TCDM_05801, SNAP protein in Trypanosoma cruzi

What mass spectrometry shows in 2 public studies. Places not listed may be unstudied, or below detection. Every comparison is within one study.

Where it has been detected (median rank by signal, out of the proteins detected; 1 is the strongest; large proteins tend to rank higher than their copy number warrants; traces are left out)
cultured cells (Trypanosoma cruzi with Rattus norvegicus); rank 750 of 3100 (1 study)
cultured cells; rank 880 of 3400 (2 studies, 600 to 1200)

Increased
amastigotes vs epimastigotes, in Trypanosoma cruzi Sylvio X10 amastigotes purified from infected H9-C2 cardiomyocyte cultures vs Trypanosoma cruzi Sylvio X10 epimastigotes from axenic culture: 2-fold (n=4)
cell-derived trypomastigotes vs epimastigotes, in Trypanosoma cruzi Sylvio X10 cell culture-derived trypomastigotes from infected H9-C2 cardiomyocyte cultures vs Trypanosoma cruzi Sylvio X10 epimastigotes from axenic culture: 1.5-fold (n=4)